Homo sapiens ROS1 Proto-oncogene tyrosine-protein kinase ROS

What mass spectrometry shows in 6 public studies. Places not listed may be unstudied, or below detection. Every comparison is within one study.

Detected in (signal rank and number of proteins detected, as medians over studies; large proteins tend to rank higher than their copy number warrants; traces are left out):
- MCF10A cells  no. 3900 of 6300 (1 study)

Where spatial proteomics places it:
- nucleus (UniProt gives cell membrane)  NCI-H727 cells

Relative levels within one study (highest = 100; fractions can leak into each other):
- pleura cancer cell lines 100, haematopoietic and lymphoid cancer cell lines 73, breast cancer cell lines 64, large intestine cancer cell lines 62, down to upper aerodigestive tract cancer cell lines 38

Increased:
- extracellular vesicles isolated from human amniotic fluid | term vs second trimester gestation | 2.7-fold (n=6)

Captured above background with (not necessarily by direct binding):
- anti-FLAG pull-downs from human Huh7 cells expressing FLAG-tagged dengue virus envelope protein | E273T envelope pull-down vs control pull-down | quantified only in Huh7 E273T (n=3)
- affinity purifications from immortalized normal human astrocytes | GOPC-ROS1 pull-down vs empty vector pull-down | quantified only in GOPC-ROS1 (n=3)
- affinity purifications from immortalized normal human astrocytes | CLIP1-ROS1 pull-down vs empty vector pull-down | quantified only in CLIP1-ROS1 (n=3)